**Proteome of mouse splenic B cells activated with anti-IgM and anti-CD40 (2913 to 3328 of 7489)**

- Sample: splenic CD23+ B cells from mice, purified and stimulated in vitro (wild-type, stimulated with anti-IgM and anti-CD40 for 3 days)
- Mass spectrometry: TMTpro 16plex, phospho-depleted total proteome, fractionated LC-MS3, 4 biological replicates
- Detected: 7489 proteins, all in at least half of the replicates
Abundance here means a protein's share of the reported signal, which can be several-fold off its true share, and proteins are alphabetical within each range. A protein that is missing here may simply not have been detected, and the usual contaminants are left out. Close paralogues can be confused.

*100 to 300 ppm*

- Abcd1
- Acbd3
- Arf5
- Bltp3b
- Brix1
- Cacul1
- Cbl
- Ccdc91
- Celf2
- Cep120
- Chek2
- Clpp
- Cmpk1
- Cops3
- Cpsf7
- Crkl
- Cryzl1
- Diaph2
- Dnajb6
- DXS254E
- Ermp1
- Fbxo22
- Fndc3a
- Gstz1
- H2az2
- Hus1
- Hycc1
- Isoc1
- Ivns1abp
- Kpna3
- Ldah
- Mbd2
- Mccc1
- Micos13
- Morf4l1
- Mrps17
- Msh3
- Mtap
- Mtarc2
- Ncln
- Ndufs3
- Nucks1
- Oxsr1
- Pag1
- Pank2
- Pank4
- Pdp2
- Phc2
- Phf10
- Ppil4
- Ppp2cb
- Ppp2r5a
- Pqbp1
- Prepl
- Prim2
- Prkab1
- Psmb1
- Psmb5
- Psmd10
- Psph
- Pwp1
- Rab10
- Rab43
- Rad18
- Rcbtb2
- Rgs19
- Rhog
- Rnaseh2b
- Rpl13
- Rpl28
- Rps24
- Rpusd2
- Sfr1
- Siglec10
- Snap47
- Ssbp1
- Syap1
- Tbc1d13
- Tecr
- Tm9sf4
- Tmx3
- Tnfaip8
- Tor1a
- Tra2b
- Tsen54
- Ttc39b
- U2af1
- Uckl1
- Urod
- Wac
- Wdr11
- Wdr77
- Ythdf2
- Zcchc17
- Zwint

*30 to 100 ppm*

- Abhd17b
- Abraxas1
- Abraxas2
- Acad11
- Acadm
- Acadsb
- Adprs
- Afg2b
- Akr1e2
- Aldh1b1
- Aldh3a2
- Alkbh5
- Ano10
- Ap3s1
- Arhgef11
- Arih2
- Armh3
- Arpc1a
- Arpc3
- Arrdc1
- Atg16l1
- Atg5
- Atp1b3
- Atp6v0a1
- Atxn1
- Atxn2
- B4galnt1
- Baz2a
- Bbx
- Bcat2
- Bckdk
- Bcl2l13
- Bdh1
- Brap
- Brd9
- Bsg
- HECT-type E3 ubiquitin transferase (C6EQH2)
- Casp8ap2
- Cdk5
- Cdk9
- Cdyl
- Cenpe
- Cenpk
- Cert1
- Cggbp1
- Chchd3
- Chek1
- Chmp4b
- Chmp7
- Ciao1
- Ciz1
- Clcc1
- Clk3
- Clpb
- Cnot2
- Cnot6l
- Cnpy3
- Commd10
- Commd3
- Coq8a
- Cryz
- Cstf2t
- Ctbp1
- Czib
- Ddx55
- Dennd1b
- Dennd1c
- Depdc5
- Dgka
- Dhrs7b
- Dhx35
- Dmap1
- Dnaaf5
- Dnajc11
- Dnase2a
- Dpm1
- Dpp8
- Dr1
- Drap1
- Dstn
- Ebf1
- Eif2b2
- Eif2b4
- Eif4e2
- Eloa
- Elp6
- Emg1
- Enoph1
- Entpd5
- env
- Eral1
- Ercc2
- Eri1
- Exoc3
- Exoc6
- Exosc2
- Exosc4
- Exosc9
- Fabp5
- Fam169b
- Fam76b
- Fbxo38
- Fbxw11
- Fech
- Fhip2a
- Fkbp2
- Fli1
- Flot1
- Fnta
- Fundc2
- Gatb
- Gbp2
- Gbp5
- Ggps1
- Gins4
- Git1
- Gm21992
- Gm45935
- Gmpr2
- Gna13
- Gnpnat1
- Gopc
- Gpkow
- Gss
- Gsto1
- Gtpbp10
- H2-Eb1
- Haus3
- Hbbt1
- Hdac9
- Hexa
- Hivep1
- Hm13
- Hmga1
- Hspa13
- Ice2
- Ints12
- Ints2
- Iqcb1
- Ireb2
- Jmjd6
- Kdm4a
- Khnyn
- Kif16b
- Kif1c
- Klc4
- Ksr1
- Lamtor2
- Lancl2
- Lims1
- Lman1
- Man1a2
- Map2k7
- Map3k1
- Map4k2
- Mapre2
- Mcur1
- Med15
- Mek4b
- Mettl14
- mKIAA0410
- Mkrn2
- Mob1b
- Mpp7
- Mroh1
- Mrpl10
- Mrpl12
- Mrpl22
- Mrpl45
- Mrpl47
- Mrpl53
- Mrps25
- Mrps26
- Mrps35
- Msi2
- Msra
- Mtbp
- Mtm1
- Mtx1
- Mtx2
- Mysm1
- Naa16
- Naa30
- Naxe
- Nck1
- Ncoa1
- Ncoa6
- Ncstn
- Ndufa12
- Ndufaf2
- Ndufv3
- Necap2
- Nek7
- Nf1
- Nit1
- Nmt2
- Nr2c2
- Nsdhl
- Nsmce3
- Nubp2
- Nudt21
- Nuf2
- Oard1
- Osbpl7
- Oxsm
- Pbk
- Pced1b
- Pcmtd2
- Pcnp
- Pcyt1a
- Pdlim2
- Pef1
- Pex3
- Pfkfb4
- Phax
- Phf8
- Phykpl
- Pigt
- Pin4
- Plk1
- Plscr1
- Poglut1
- Polr1c
- Ppil3
- Ppp1r9b
- Ppp3ca
- Ppp3cb
- Preb
- Prkaca
- Prrc2b
- Ptcd1
- Ptp4a2
- Ptrh2
- Rab18
- Rab5b
- Rad54l
- Rad54l2
- Rb1cc1
- Rbm12b2
- Rdh13
- Relch
- Rheb
- Rmdn1
- Rnf114
- Rnf216
- Rpia
- Rpl27a
- Rragc
- Rrp7a
- Rttn
- Saal1
- Sap18
- Scfd2
- Scpep1
- Sdf2l1
- Sec22b
- Sec61a1
- Sema4d
- Senp1
- Serinc3
- Shprh
- Sirt7
- Slc25a19
- Slc3a2
- Smcr8
- Smpd4
- Snap23
- Snrpb2
- Snx12
- Snx18
- Sod1
- Spag5
- Spart
- Spast
- Spdl1
- Srebf2
- Strn3
- Stx11
- Stx12
- Sumo2
- Supv3l1
- Svil
- Taco1
- Taf5
- Taf7
- Tbc1d14
- Tcp11l2
- Thoc6
- Tle4
- Tmem168
- Tmem209
- Tpmt
- Tradd
- Trim14
- Trmt1
- Tsfm
- Tyk2
- Ube2m
- Ublcp1
- Ubqln4
- Ubxn4
- Ubxn7
- Usp1
- Usp11
- Vars2
- Vasp
- Vps13b
- Vps25
- Vps8
- Vrk3
- Washc1
- Wbp4
- Xpc
- Ythdf3
- Zc3h13
- Zer1
- Zfp780b
- Zfx
- Znf143
- Znf24
- Zyg11b